Title: Proteome of Siberian sturgeon (Acipenser baerii) seminal plasma after LH-RH induction

Mature male Siberian sturgeon were injected with luteinizing hormone-releasing hormone (LH-RH) to stimulate sperm release, and milt was then collected by catheter while avoiding urine and blood. Spermatozoa were removed by two rounds of centrifugation, leaving seminal plasma, the fluid that stores sperm and helps keep them viable until spawning. The plasma proteins were digested with trypsin and identified by mass spectrometry against sequences from several sturgeon species.

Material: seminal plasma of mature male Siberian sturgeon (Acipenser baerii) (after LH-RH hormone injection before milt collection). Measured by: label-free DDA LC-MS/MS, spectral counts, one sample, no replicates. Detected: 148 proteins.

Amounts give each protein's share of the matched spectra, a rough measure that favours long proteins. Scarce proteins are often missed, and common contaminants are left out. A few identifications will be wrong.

symbol	accession	name	amount (%)
EOD39_6957	A0A444U8B4	Transferrin-like domain-containing protein	12
EOD39_11471	A0A662YVA5	Serum albumin 2	10
EOD39_11521	A0A444UNJ5	Glyceraldehyde-3-phosphate dehydrogenase	6.8
EOD39_5333	A0A444UEL7	Beta-Ala-His dipeptidase	4.4
EOD39_21253	A0A444UT93	Type-4 ice-structuring protein LS-12	3.3
A4ZDY5	A4ZDY5	phosphopyruvate hydratase	3.3
Q76BD9	Q76BD9	Fructose-bisphosphate aldolase	2.9
EOD39_20374	A0A444UVN0	Apolipoprotein A-I	2.3
PGK	Q76BD4	Phosphoglycerate kinase	2.2
EOD39_19403	A0A444UYB6	Sex hormone-binding globulin	2.2
EOD39_20582	A0A444UV08	Uncharacterized protein	2.2
EOD39_5334	A0A444UEK5	Cytosolic non-specific dipeptidase	2.1
EOD39_7237	A0A662YXR3	Transferrin-like domain-containing protein	2
AOXY_G28170	A0AAD8CN97	Type-4 ice-structuring protein LS-12-like	1.8
EOD39_0509	A0A444U0Y8	Ovochymase-2	1.3
EOD39_0064	A0A444UQF0	Galectin-3-binding protein	1.3
EOD39_3490	A0A444UMS5	L-lactate dehydrogenase	1.2
CYPA	A0AAD8FV36	Peptidyl-prolyl cis-trans isomerase	1.1
EOD39_6536	A0A444U9V3	Riboflavin-binding protein	1
APOA1	A0AAD8CEY7	Apolipoprotein A-I-like	1
EOD39_18403	A0A444V141	Ig mu chain C region	0.96
EOD39_6121	A0A444UBL6	Glucose-6-phosphate isomerase	0.85
PYGL	A0AAD8CXU4	Alpha-1,4 glucan phosphorylase	0.82
EOD39_19820	A0A444U0C9	Protein AMBP	0.8
EOD39_21304	A0A444UT15	Semaphorin-4E	0.8
EOD39_14395	A0A444UG02	Pyruvate kinase	0.8
CKB	A0AAD8CGR3	creatine kinase	0.8
EOD39_14705	A0A444UF55	Tubulin alpha chain	0.74
EOD39_11006	A0A662YSS8	Fetuin-B	0.71
ACT6	A0AAD8G3F3	Actin-85C-like	0.66
EOD39_13705	A0A662YMV0	Pentraxin family member	0.6
EOD39_10749	A0A662YUQ4	Pantetheinase	0.6
EOD39_19357	A0A444UYH2	Uncharacterized protein	0.6
EOD39_14454	A0A662YKY2	Triosephosphate isomerase	0.58
EOD39_5555	A0A444UDM5	Prothrombin	0.58
EOD39_18197	A0A444V1B7	Ig kappa chain C region, A allele	0.55
PYGM	A0AAD8CRJ0	Alpha-1,4 glucan phosphorylase	0.49
APOD	A0AAD8D3P0	Apolipoprotein D	0.47
EOD39_12143	A0A444UM68	Fascin	0.44
EOD39_11381	A0A444UP46	Arylsulfatase A	0.41
EOD39_10952	A0A444TWM7	Lumican	0.41
EOD39_4863	A0A444UGK7	Haptoglobin	0.41
EOD39_16164	A0A444V6J6	Cytosolic non-specific dipeptidase	0.41
EOD39_0053	A0A444UQD2	Actin, cytoplasmic type 5	0.41
EOD39_19926	A0A444UWU5	Phosphoglycerate mutase	0.41
EOD39_0614	A0A444TZ99	RNA helicase	0.38
EOD39_18645	A0A444V069	Atlastin-3	0.38
EOD39_2079	A0A444U4C8	Collagen alpha-3(VI) chain	0.38
CFB	A0AAD8FVW0	C3/C5 convertase	0.38
G1EHI2	G1EHI2	Heat shock protein 70	0.38
AOXY_G18235	A0AAD8D3U3	Cadherin-1	0.38
EOD39_0543	A0A444U0W5	Actin, aortic smooth muscle	0.36
EOD39_20399	A0A444UVI9	Tubulin beta chain	0.36
EOD39_6035	A0A444UBW0	Puromycin-sensitive aminopeptidase	0.36
A2ML1	A0AAD8CDQ7	Alpha-2-macroglobulin-like protein 1 isoform X1	0.36
C3	A0AAD8CN44	Complement C3-like isoform X1	0.33
EOD39_8462	A0A662YXL0	Hemopexin	0.33
EOD39_1097	A0A444UGT7	Prothrombin	0.33
EOD39_11511	A0A444UNI9	Histone H2B	0.33
EOD39_19389	A0A444UYD9	Calmodulin	0.33
EOD39_1175	A0A444UFM3	Voltage-dependent calcium channel gamma-like subunit	0.3
EOD39_11434	A0A444UNS6	superoxide dismutase	0.3
EOD39_3077	A0A444TWH6	Dipeptidase	0.3
EOD39_13144	A0A662YQF9	Profilin	0.3
EOD39_7360	A0A662YXI2	Fibrillar collagen NC1 domain-containing protein	0.3
apoeb	A0AAD8FRY3	Apolipoprotein Eb-like	0.3
EOD39_1060	A0A444UHL4	Multiple inositol polyphosphate phosphatase 1	0.27
EOD39_12356	A0A662YR22	Sodium/potassium-transporting ATPase subunit alpha-1	0.27
EOD39_1855	A0A444U721	Superoxide dismutase	0.27
EOD39_20877	A0A444UU74	Sodium/potassium-transporting ATPase subunit beta-2	0.27
Gm2a	A0AAD8D020	Ganglioside GM2 activator-like	0.27
EOD39_2447	A0A444U1B1	Malate dehydrogenase	0.25
EOD39_0799	A0A662Z0F7	Galectin-3-binding protein	0.25
AOXY_G29207	A0AAD8FSC7	N-acetylmuramoyl-L-alanine amidase	0.25
EOD39_11811	A0A444UMU8	Ig kappa chain C region, A allele	0.25
EOD39_6000	A0A662YZN9	Plasminogen	0.25
EOD39_9631	A0A662YW49	Acrosin-binding protein	0.25
EOD39_9060	A0A444U1T3	Glycogen debranching enzyme	0.25
EOD39_9834	A0A444TZL5	Actin, cytoplasmic	0.22
EOD39_7017	A0A444U8G1	Phosphoglucomutase-1	0.22
PFKP	A0AAD8GGG7	ATP-dependent 6-phosphofructokinase	0.22
Prkar2b	A0AAD8DC87	cAMP-dependent protein kinase type II-beta regulatory subunit-like isoform X1	0.22
EOD39_5209	A0A444UF63	inorganic diphosphatase	0.19
EOD39_15605	A0A444UCK2	Fibrinogen alpha chain	0.19
EOD39_14006	A0A662YM29	Uncharacterized protein	0.19
VCP	A0AAD8LVR9	Transitional endoplasmic reticulum ATPase	0.19
EOD39_0249	A0A444UBF6	Ubiquitin domain-containing protein UBFD1	0.16
EOD39_11455	A0A444UNQ6	Antithrombin-III	0.16
EOD39_3238	A0A444UPC7	Rho-associated protein kinase 2	0.16
MB	A0AAD8CR12	Myoglobin	0.16
A0AAD8CRQ7	A0AAD8CRQ7	Fish-egg lectin-like isoform X2	0.16
hbb2	A0AAD8D5H4	Hemoglobin subunit beta-2-like	0.16
EOD39_3735	A0A662YZR2	Cathepsin D	0.16
Tktl2	A0AAD8CIL8	Transketolase	0.16
AOXY_G3926	A0AAD8GGE1	RIIa domain-containing protein	0.16
AOXY_G5609	A0AAD8GEZ4	Asparagine synthetase [glutamine-hydrolyzing]	0.14
Tmprss11c	A0AAD8CZM7	Transmembrane protease serine 11C-like	0.14
AK1	A0AAD8CCU2	Adenylate kinase isoenzyme 5 isoform X1	0.14
EOD39_10362	A0A662YUA3	Ras GTPase-activating protein 3	0.14
EOD39_15625	A0A444V812	Selenoprotein P	0.14
EOD39_4260	A0A444UJ34	Ubiquitin carboxyl-terminal hydrolase	0.14
EOD39_10055	A0A444TYV8	Kinesin-like protein	0.14
EOD39_10837	A0A444TWS7	Glutathione S-transferase omega	0.14
EOD39_7928	A0A662YYJ6	Chloride intracellular channel protein	0.14
EOD39_9835	A0A444TZN6	CD276 antigen	0.14
AOXY_G12950	A0AAD8D9P6	Triacylglycerol lipase	0.14
AGT	A0AAD8GA67	Angiotensinogen	0.14
EOD39_6283	A0A444UAM8	Nicotinamide phosphoribosyltransferase	0.11
AOXY_G9515	A0AAD8G5H3	Vitamin K-dependent protein C	0.11
AOXY_G16007	A0AAD8D5J0	Protein odr-4 homolog	0.11
A0A6B9VVN8	A0A6B9VVN8	Melanotransferrin	0.11
EOD39_0800	A0A662YZT8	Soluble calcium-activated nucleotidase 1	0.11
EOD39_16365	A0A444V6A7	Glycerol-3-phosphate dehydrogenase	0.11
EOD39_3103	A0A444UQ33	Bifunctional purine biosynthesis protein ATIC	0.11
EOD39_4075	A0A444UJU3	Collagen alpha-1(XI) chain	0.11
AMBP	A0AAD8CQX8	Protein AMBP	0.11
EOD39_6143	A0A662Z0A7	Phosphoglycerate mutase	0.11
EOD39_20732	A0A444UUM2	cAMP-dependent protein kinase type II-alpha regulatory subunit	0.11
VNN1	A0AAD8GAN6	Pantetheinase-like	0.11
AOXY_G9366	A0AAD8G4L3	Actin-85C-like	0.11
krt18	Q7SYF8	Keratin, type I cytoskeletal 18	0.11
EOD39_9551	A0A662YX02	Calcium-binding tyrosine phosphorylation-regulated protein	0.11
EOD39_8751	A0A444U2P1	Complement component C9	0.11
alb2	A0AAD8GJV6	Serum albumin 2-like	0.11
EOD39_9941	A0A662YUC6	Ankyrin repeat domain-containing protein 16	0.082
COL15A1	A0AAD8GG56	Collagen alpha-1(XV) chain-like isoform X1	0.082
FETUB	A0AAD8G3D7	Histidine-rich glycoprotein-like	0.082
Serpind1	A0AAD8CYI9	Heparin cofactor 2-like	0.082
ANXA13	A0AAD8CVQ0	Annexin	0.082
Btnl1	A0AAD8CR88	Butyrophilin-like protein 1	0.082
EOD39_11052	A0A444UQ10	N-acetyltaurine hydrolase	0.082
MPO	A0AAD8CM73	Myeloperoxidase-like	0.082
EOD39_14142	A0A662YNB1	Cold-inducible RNA-binding protein	0.082
EOD39_17054	A0A444V4D3	Cell adhesion molecule 1	0.082
EOD39_19379	A0A444UYD8	Palmitoyl-protein thioesterase 1	0.082
DPYSL2	A0AAD8FSM0	Dihydropyrimidinase-related protein 2	0.082
EOD39_0909	A0A444UK41	Glutathione S-transferase A	0.082
EOD39_2831	A0A444TY62	Malic enzyme	0.082
A4ZDX9	A4ZDX9	Fructose-bisphosphate aldolase	0.082
ENO3	A0AAD8CM17	phosphopyruvate hydratase	0.082
EOD39_7862	A0A662YZ04	Calcium-transporting ATPase	0.082
A4ZDY2	A4ZDY2	phosphopyruvate hydratase	0.082
EOD39_2400	A0A444U1K2	ATP synthase subunit beta	0.082
EOD39_2303	A0A444U2B5	Xaa-Pro aminopeptidase 1	0.082
EOD39_2057	A0A444U4I8	Cadherin-11	0.082
EOD39_21332	A0A444USZ8	14-3-3 protein beta/alpha-1	0.082
A0A444UVB2	A0A444UVB2	F-box/WD repeat-containing protein 5	0.082
GC	A0AAD8GLU4	Vitamin D-binding protein	0.082

Serum-type carrier proteins lead the list, with transferrin-like proteins and serum albumin 2 at the top, alongside Beta-Ala-His dipeptidase, type-4 ice-structuring protein, apolipoprotein A-I and sex hormone-binding globulin. Many glycolytic enzymes rank highly, including glyceraldehyde-3-phosphate dehydrogenase, enolase, aldolase, phosphoglycerate kinase, lactate dehydrogenase and pyruvate kinase; these may be secreted by the reproductive tract or come from sperm or vesicles. Values are each protein's share of all spectra, not absolute amounts. Most identifications rest on sequences from related sturgeons, mainly sterlet, because the Siberian sturgeon sequence set is limited.